== 7-methyl-GTP pyrophosphatase (yceF), Escherichia coli [P0A729] ==

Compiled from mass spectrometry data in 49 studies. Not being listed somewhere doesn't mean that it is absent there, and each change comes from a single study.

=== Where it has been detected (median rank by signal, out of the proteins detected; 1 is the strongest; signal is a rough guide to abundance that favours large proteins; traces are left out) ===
- biofilm — #540 of 2100 (2 studies, 410 to 670)
- adhered cells — #440 of 1000 (1 study)
- cultured cells (Escherichia coli with Escherichia phage hildybeyeler) — #710 of 2400 (1 study)
- cultured cells (Escherichia coli with Piromyces finnis) — #690 of 1600 (1 study)
- cultured cells — #790 of 1900 (42 studies, middle half 510 to 1100)
- cultured cells (Escherichia coli with Escherichia virus T7) — #1500 of 2700 (1 study)
- biofilm (Proteus mirabilis with Escherichia coli) — #2200 of 5300 (1 study)
- biofilm (Proteus mirabilis with Escherichia coli with Enterococcus faecalis) — #2600 of 5700 (1 study)

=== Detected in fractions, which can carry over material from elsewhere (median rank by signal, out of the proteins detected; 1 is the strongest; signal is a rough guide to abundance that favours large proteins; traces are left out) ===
- cultured cells, extracellular vesicles — #210 of 750 (1 study)

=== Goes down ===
- hfq deletion vs wild type [Escherichia coli K-12 MG1655 cells grown in Gutnick minimal medium and nitrogen-starved for 24 h]: 1.4× (n=3)
- evolved K4Me1 vs K4e parental strain, during mevalonate production [engineered formatotrophic Escherichia coli K4 strains carrying the mevalonate pathway plasmid]: 1.6× (n=4)
- evolved K4Me2 vs K4e parental strain, during mevalonate production [engineered formatotrophic Escherichia coli K4 strains carrying the mevalonate pathway plasmid]: 2× (n=4)
- glucose plus casamino acids vs glucose only, wild type [Escherichia coli BW25113 cells grown in M9 minimal medium]: 1.6× (n=3)
- glucose plus casamino acids vs glucose only, argR deletion [Escherichia coli BW25113 cells grown in M9 minimal medium]: 1.8× (n=3)
- glucose plus casamino acids vs glucose only, strain LY177 [Escherichia coli cells grown in M9 minimal medium]: 2.3× (n=3)
- 0.5 mM IPTG vs no IPTG, phaB plasmid [engineered E. coli strain MX203 cultures]: 1.9× (n=3)

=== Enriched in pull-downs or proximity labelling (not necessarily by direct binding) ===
- DXPS-ABP 1 adduct pull-down vs biotin control [pull-downs from Escherichia coli MG1655 lysate with immobilized DXPS-ABP 1 adducts]: 2.2× (n=3, technical repeats)

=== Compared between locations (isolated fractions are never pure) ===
- outer membrane vesicles vs parent whole bacteria [Escherichia coli cultured cells]: 6.3× higher (n=3)